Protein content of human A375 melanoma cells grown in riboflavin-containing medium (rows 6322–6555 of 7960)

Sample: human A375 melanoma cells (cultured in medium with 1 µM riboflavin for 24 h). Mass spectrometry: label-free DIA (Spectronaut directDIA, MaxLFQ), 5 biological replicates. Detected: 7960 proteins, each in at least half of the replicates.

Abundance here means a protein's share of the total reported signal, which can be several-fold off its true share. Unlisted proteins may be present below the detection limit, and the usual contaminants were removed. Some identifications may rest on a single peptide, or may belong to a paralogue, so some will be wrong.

CORO2A (Coronin-2A): 5.4 ppm; TMF1 (TATA element modulatory factor): 5.4 ppm; PAFAH2 (Platelet-activating factor acetylhydrolase 2, cytoplasmic): 5.4 ppm; KIF16B (Kinesin-like protein KIF16B): 5.4 ppm; SLC2A13 (Proton myo-inositol cotransporter): 5.4 ppm; TYK2 (Non-receptor tyrosine-protein kinase TYK2): 5.4 ppm; RANBP10 (Ran-binding protein 10): 5.4 ppm; GCHFR (GTP cyclohydrolase 1 feedback regulatory protein): 5.4 ppm; AZI2 (5-azacytidine-induced protein 2): 5.4 ppm; HYI (Putative hydroxypyruvate isomerase): 5.4 ppm; MTMR12 (Myotubularin-related protein 12): 5.4 ppm; BTN2A1 (Butyrophilin subfamily 2 member A1): 5.4 ppm; AGPAT3 (1-acyl-sn-glycerol-3-phosphate acyltransferase gamma): 5.4 ppm; CNRIP1 (CB1 cannabinoid receptor-interacting protein 1): 5.4 ppm; DDX11L8 (Putative ATP-dependent DNA helicase DDX11-like protein 8): 5.4 ppm; FANCB (Fanconi anemia group B protein): 5.4 ppm; SLC25A26 (Mitochondrial S-adenosylmethionine carrier protein): 5.4 ppm.
JOSD2 (Josephin-2): 5.4 ppm; PKN3 (Serine/threonine-protein kinase N3): 5.4 ppm, seen in 4 of 5; PCOLCE (Procollagen C-endopeptidase enhancer 1): 5.4 ppm; ENC1 (Ectoderm-neural cortex protein 1): 5.4 ppm; GLRX2 (Glutaredoxin-2, mitochondrial): 5.4 ppm; DCAF11 (DDB1- and CUL4-associated factor 11): 5.4 ppm; SKA3 (Spindle and kinetochore-associated protein 3): 5.4 ppm; EME1 (Structure-specific endonuclease subunit EME1): 5.4 ppm; CMTM8 (CKLF-like MARVEL transmembrane domain-containing protein 8): 5.4 ppm, seen in 4 of 5; MAGEA3 (Melanoma-associated antigen 3): 5.4 ppm; ZNF589 (Zinc finger protein 589): 5.4 ppm, seen in 4 of 5; RLIM (E3 ubiquitin-protein ligase RLIM): 5.3 ppm; RAB3IL1 (Guanine nucleotide exchange factor for Rab-3A): 5.3 ppm; SMPD1 (Sphingomyelin phosphodiesterase): 5.3 ppm; LRRC14 (Leucine-rich repeat-containing protein 14): 5.3 ppm; DDX11 (ATP-dependent DNA helicase DDX11): 5.3 ppm; ZNF507 (Zinc finger protein 507): 5.3 ppm.
ANKRD11 (Ankyrin repeat domain-containing protein 11): 5.3 ppm; SLC9A1 (Sodium/hydrogen exchanger 1): 5.3 ppm; EPHX4 (Epoxide hydrolase 4): 5.3 ppm, seen in 4 of 5; NDFIP2 (NEDD4 family-interacting protein 2): 5.3 ppm; LAMB2 (Laminin subunit beta-2): 5.3 ppm; WDR53 (WD repeat-containing protein 53): 5.3 ppm, seen in 4 of 5; EMC8 (ER membrane protein complex subunit 8): 5.3 ppm; DHX32 (Putative pre-mRNA-splicing factor ATP-dependent RNA helicase DHX32): 5.3 ppm; IFT88 (Intraflagellar transport protein 88 homolog): 5.3 ppm, seen in 4 of 5; STX3 (Syntaxin-3): 5.3 ppm; STX10 (Syntaxin-10): 5.3 ppm; SHROOM1 (Protein Shroom1): 5.3 ppm; WDR35 (WD repeat-containing protein 35): 5.3 ppm; CENPA (Histone H3-like centromeric protein A): 5.3 ppm; HSPBAP1 (HSPB1-associated protein 1): 5.3 ppm; PPP3CC (Serine/threonine-protein phosphatase 2B catalytic subunit gamma isoform): 5.3 ppm, seen in 4 of 5; DSG2 (Desmoglein-2): 5.3 ppm.
R3HDM4 (R3H domain-containing protein 4): 5.3 ppm, seen in 4 of 5; ST13 (Hsc70-interacting protein): 5.3 ppm, seen in 3 of 5; TUBGCP5 (Gamma-tubulin complex component 5): 5.3 ppm; CRIM1 (Cysteine-rich motor neuron 1 protein): 5.3 ppm; RFWD3 (E3 ubiquitin-protein ligase RFWD3): 5.3 ppm; COL9A3 (Collagen alpha-3(IX) chain): 5.3 ppm; PDSS2 (All trans-polyprenyl-diphosphate synthase PDSS2): 5.3 ppm; SLC1A1 (Excitatory amino acid transporter 3): 5.3 ppm; ELOVL4 (Very long chain fatty acid elongase 4): 5.3 ppm, seen in 4 of 5; CHURC1 (Protein Churchill): 5.3 ppm, seen in 4 of 5; HMGXB4 (HMG domain-containing protein 4): 5.2 ppm; SLC25A52/SLC25A51 (Mitochondrial nicotinamide adenine dinucleotide transporter SLC25A52): 5.2 ppm, seen in 4 of 5; DSN1 (Kinetochore-associated protein DSN1 homolog): 5.2 ppm; LRRC8D (Volume-regulated anion channel subunit LRRC8D): 5.2 ppm; NDST1 (Bifunctional heparan sulfate N-deacetylase/N-sulfotransferase 1): 5.2 ppm; LOXL4 (Lysyl oxidase homolog 4): 5.2 ppm; SLC6A8 (Sodium- and chloride-dependent creatine transporter 1): 5.2 ppm.
YY1 (Transcriptional repressor protein YY1): 5.2 ppm; HYCC1 (Hyccin): 5.2 ppm; DMWD (Dystrophia myotonica WD repeat-containing protein): 5.2 ppm; OPTN (Optineurin): 5.2 ppm, seen in 4 of 5; SMUG1 (Single-strand selective monofunctional uracil DNA glycosylase): 5.2 ppm; FANCL (E3 ubiquitin-protein ligase FANCL): 5.2 ppm; PTRH1 (Peptidyl-tRNA hydrolase): 5.2 ppm; FAR2 (Fatty acyl-CoA reductase 2): 5.2 ppm, seen in 4 of 5; CCDC174 (Coiled-coil domain-containing protein 174): 5.2 ppm; INPP4A (Inositol polyphosphate-4-phosphatase type I A): 5.2 ppm; HIGD2A (HIG1 domain family member 2A, mitochondrial): 5.2 ppm; MCM10 (Protein MCM10 homolog): 5.2 ppm; MAGED1 (Melanoma-associated antigen D1): 5.2 ppm; IGFBP4 (Insulin-like growth factor-binding protein 4): 5.2 ppm; UTP23 (rRNA-processing protein UTP23 homolog): 5.2 ppm; DCAF10 (DDB1- and CUL4-associated factor 10): 5.2 ppm; CDYL (Chromodomain Y-like protein): 5.2 ppm.
SALL1 (Sal-like protein 1): 5.2 ppm; TAF1C (TATA box-binding protein-associated factor RNA polymerase I subunit C): 5.2 ppm; CCDC77 (Coiled-coil domain-containing protein 77): 5.2 ppm; FAM117B (Protein FAM117B): 5.2 ppm; ATP1A3 (Sodium/potassium-transporting ATPase subunit alpha-3): 5.2 ppm, seen in 3 of 5; TGFBR1 (TGF-beta receptor type-1): 5.2 ppm; PSEN1 (Presenilin-1): 5.2 ppm; TBC1D25 (TBC1 domain family member 25): 5.2 ppm; MAP4K2 (Mitogen-activated protein kinase kinase kinase kinase 2): 5.1 ppm; ECM1 (Extracellular matrix protein 1): 5.1 ppm; IL6ST (Interleukin-6 receptor subunit beta): 5.1 ppm; DNAJC14 (DnaJ homolog subfamily C member 14): 5.1 ppm; BLOC1S4 (Biogenesis of lysosome-related organelles complex 1 subunit 4): 5.1 ppm; PIK3CB (Phosphatidylinositol 4,5-bisphosphate 3-kinase catalytic subunit beta isoform): 5.1 ppm; DNAJC25 (DnaJ homolog subfamily C member 25): 5.1 ppm; HAUS3 (HAUS augmin-like complex subunit 3): 5.1 ppm; POLR3H (DNA-directed RNA polymerase III subunit RPC8): 5.1 ppm.
FBXO5 (F-box only protein 5): 5.1 ppm; DCBLD2 (Discoidin, CUB and LCCL domain-containing protein 2): 5.1 ppm; ABCG2 (Broad substrate specificity ATP-binding cassette transporter ABCG2): 5.1 ppm, seen in 3 of 5; MYBL2 (Myb-related protein B): 5.1 ppm, seen in 3 of 5; CTSH (Pro-cathepsin H): 5.1 ppm, seen in 4 of 5; IFT56 (Intraflagellar transport protein 56): 5.1 ppm; RBPMS2 (RNA-binding protein with multiple splicing 2): 5.1 ppm; ABTB2 (Ankyrin repeat and BTB/POZ domain-containing protein 2): 5.1 ppm; MAPT (Microtubule-associated protein tau): 5.1 ppm; FAM241A (Uncharacterized protein FAM241A): 5.1 ppm; GDPD1 (Lysophospholipase D GDPD1): 5.1 ppm, seen in 4 of 5; MIB2 (E3 ubiquitin-protein ligase MIB2): 5.1 ppm; ATP13A3 (Polyamine-transporting ATPase 13A3): 5.1 ppm; PECR (Peroxisomal trans-2-enoyl-CoA reductase): 5.1 ppm, seen in 3 of 5; TTYH3 (Protein tweety homolog 3): 5.1 ppm; WASF1 (Actin-binding protein WASF1): 5.1 ppm; NUS1 (Dehydrodolichyl diphosphate synthase complex subunit NUS1): 5.1 ppm.
TATDN3 (Deoxyribonuclease TATDN3): 5.1 ppm; NADSYN1 (Glutamine-dependent NAD(+) synthetase): 5.1 ppm; ARL13B (ADP-ribosylation factor-like protein 13B): 5.1 ppm; ITGB3BP (Centromere protein R): 5.1 ppm; PCDH1 (Protocadherin-1): 5 ppm; NR2C1 (Nuclear receptor subfamily 2 group C member 1): 5 ppm; FTL (Ferritin light chain): 5 ppm; IMUP (Immortalization up-regulated protein): 5 ppm; CCNL2 (Cyclin-L2): 5 ppm; ERICH1 (Glutamate-rich protein 1): 5 ppm; PXDC1 (PX domain-containing protein 1): 5 ppm; GTSE1 (G2 and S phase-expressed protein 1): 5 ppm; BRD7 (Bromodomain-containing protein 7): 5 ppm; ICE1 (Little elongation complex subunit 1): 5 ppm; PRIMPOL (DNA-directed primase/polymerase protein): 5 ppm; TGFBRAP1 (Transforming growth factor-beta receptor-associated protein 1): 5 ppm; PFKFB2 (6-phosphofructo-2-kinase/fructose-2,6-bisphosphatase 2): 5 ppm.
NSD1 (Histone-lysine N-methyltransferase, H3 lysine-36 specific): 5 ppm; CCDC102A (Coiled-coil domain-containing protein 102A): 5 ppm; DHRSX (Polyprenol dehydrogenase): 5 ppm, seen in 3 of 5; L3MBTL2 (Lethal(3)malignant brain tumor-like protein 2): 5 ppm; RNF41 (E3 ubiquitin-protein ligase NRDP1): 5 ppm; NUCB1 (Nucleobindin-1): 5 ppm; ARSL (Arylsulfatase L): 5 ppm; VMA22 (Vacuolar ATPase assembly protein VMA22): 5 ppm; ARK2N (Protein ARK2N): 5 ppm; SAP30L (Histone deacetylase complex subunit SAP30L): 5 ppm; SYNE1 (Nesprin-1): 5 ppm; MYSM1 (Deubiquitinase MYSM1): 5 ppm; CRAT (Carnitine O-acetyltransferase): 5 ppm; DGKZ (Diacylglycerol kinase zeta): 5 ppm; KDM6A (Lysine-specific demethylase 6A): 5 ppm; TREX1 (Three-prime repair exonuclease 1): 5 ppm; CCPG1 (Cell cycle progression protein 1): 5 ppm.
RCCD1 (RCC1 domain-containing protein 1): 5 ppm; SIVA1 (Apoptosis regulatory protein Siva): 5 ppm; PHIP (PH-interacting protein): 5 ppm; PTBP2 (Polypyrimidine tract-binding protein 2): 5 ppm; TNFAIP8 (Tumor necrosis factor alpha-induced protein 8): 4.9 ppm; MTRF1L (Peptide chain release factor 1-like, mitochondrial): 4.9 ppm; ENGASE (Cytosolic endo-beta-N-acetylglucosaminidase): 4.9 ppm; KANSL2 (KAT8 regulatory NSL complex subunit 2): 4.9 ppm; MARK3 (MAP/microtubule affinity-regulating kinase 3): 4.9 ppm; TIMM8A (Mitochondrial import inner membrane translocase subunit Tim8 A): 4.9 ppm, seen in 4 of 5; PIK3CD (Phosphatidylinositol 4,5-bisphosphate 3-kinase catalytic subunit delta isoform): 4.9 ppm; MTM1 (Myotubularin): 4.9 ppm; SLC35C2 (Solute carrier family 35 member C2): 4.9 ppm, seen in 4 of 5; CDK8 (Cyclin-dependent kinase 8): 4.9 ppm; TENT4A (Terminal nucleotidyltransferase 4A): 4.9 ppm; SERGEF (Secretion-regulating guanine nucleotide exchange factor): 4.9 ppm; IFT122 (Intraflagellar transport protein 122 homolog): 4.9 ppm.
S100B (Protein S100-B): 4.9 ppm; SPG11 (Spatacsin): 4.9 ppm; CENPL (Centromere protein L): 4.9 ppm; SENP5 (Sentrin-specific protease 5): 4.9 ppm; ZNF511 (Zinc finger protein 511): 4.9 ppm; FARP2 (FERM, ARHGEF and pleckstrin domain-containing protein 2): 4.9 ppm; BAD (Bcl2-associated agonist of cell death): 4.9 ppm, seen in 4 of 5; JADE1 (Protein Jade-1): 4.9 ppm; CD96 (T-cell surface protein tactile): 4.9 ppm; RSPRY1 (RING finger and SPRY domain-containing protein 1): 4.9 ppm; PLD2 (Phospholipase D2): 4.9 ppm; CYBRD1 (Plasma membrane ascorbate-dependent reductase CYBRD1): 4.9 ppm, seen in 4 of 5; CEP135 (Centrosomal protein of 135 kDa): 4.9 ppm; TAF15 (TATA-binding protein-associated factor 2N): 4.9 ppm; PWWP4 (Putative PWWP domain-containing DNA repair factor 4): 4.9 ppm, seen in 3 of 5; ARSB (Arylsulfatase B): 4.9 ppm; VPS13D (Intermembrane lipid transfer protein VPS13D): 4.9 ppm.
MZT2A (Mitotic-spindle organizing protein 2A): 4.9 ppm; CKAP2L (Cytoskeleton-associated protein 2-like): 4.9 ppm; GIGYF1 (GRB10-interacting GYF protein 1): 4.9 ppm; ACTN2 (Alpha-actinin-2): 4.9 ppm; SEPSECS (O-phosphoseryl-tRNA(Sec) selenium transferase): 4.9 ppm; FBXO45 (F-box/SPRY domain-containing protein 1): 4.9 ppm; PIGA (Phosphatidylinositol N-acetylglucosaminyltransferase subunit A): 4.9 ppm; NRDE2 (Nuclear exosome regulator NRDE2): 4.9 ppm; KRIT1 (Krev interaction trapped protein 1): 4.9 ppm; KAT14 (Cysteine-rich protein 2-binding protein): 4.9 ppm; CAMKK2 (Calcium/calmodulin-dependent protein kinase kinase 2): 4.9 ppm; GLUD2 (Glutamate dehydrogenase 2, mitochondrial): 4.9 ppm, seen in 4 of 5; YY1AP1 (YY1-associated protein 1): 4.9 ppm; DENND10 (DENN domain-containing protein 10): 4.8 ppm; TEX2 (Testis-expressed protein 2): 4.8 ppm; PMM1 (Phosphomannomutase 1): 4.8 ppm; METTL5 (rRNA N(6)-adenosine-methyltransferase METTL5): 4.8 ppm.
SCAI (Protein SCAI): 4.8 ppm; LIN9 (Protein lin-9 homolog): 4.8 ppm; NHS (Actin remodeling regulator NHS): 4.8 ppm; MFSD5 (Molybdate-anion transporter): 4.8 ppm, seen in 4 of 5; TIAM1 (Rho guanine nucleotide exchange factor TIAM1): 4.8 ppm; GPBP1 (Vasculin): 4.8 ppm; TAF1D (TATA box-binding protein-associated factor RNA polymerase I subunit D): 4.8 ppm, seen in 3 of 5; MPZL1 (Myelin protein zero-like protein 1): 4.8 ppm; JMJD1C (Probable JmjC domain-containing histone demethylation protein 2C): 4.8 ppm; GPCPD1 (Glycerophosphocholine phosphodiesterase GPCPD1): 4.8 ppm; UVSSA (UV-stimulated scaffold protein A): 4.8 ppm; ZDHHC21 (Palmitoyltransferase ZDHHC21): 4.8 ppm; CBR4 (3-oxoacyl-[acyl-carrier-protein] reductase): 4.8 ppm; OSBPL6 (Oxysterol-binding protein-related protein 6): 4.8 ppm; BRPF3 (Bromodomain and PHD finger-containing protein 3): 4.8 ppm; TCTN3 (Tectonic-3): 4.8 ppm; ST3GAL2 (CMP-N-acetylneuraminate-beta-galactosamide-alpha-2,3-sialyltransferase 2): 4.8 ppm, seen in 4 of 5.
ATP11B (Phospholipid-transporting ATPase IF): 4.8 ppm; IFT70A (Intraflagellar transport protein 70A): 4.8 ppm; CNOT6L (CCR4-NOT transcription complex subunit 6-like): 4.8 ppm; PXYLP1 (2-phosphoxylose phosphatase 1): 4.8 ppm; PPARG (Peroxisome proliferator-activated receptor gamma): 4.8 ppm; B4GALNT1 (Beta-1,4 N-acetylgalactosaminyltransferase 1): 4.8 ppm; ICE2 (Little elongation complex subunit 2): 4.8 ppm; ITPR1 (Inositol 1,4,5-trisphosphate-gated calcium channel ITPR1): 4.7 ppm; SEC14L1 (SEC14-like protein 1): 4.7 ppm; PAXIP1 (PAX-interacting protein 1): 4.7 ppm; MIEF1 (Mitochondrial dynamics protein MIEF1): 4.7 ppm; ZFAND2B (AN1-type zinc finger protein 2B): 4.7 ppm, seen in 4 of 5; GPATCH2 (G patch domain-containing protein 2): 4.7 ppm.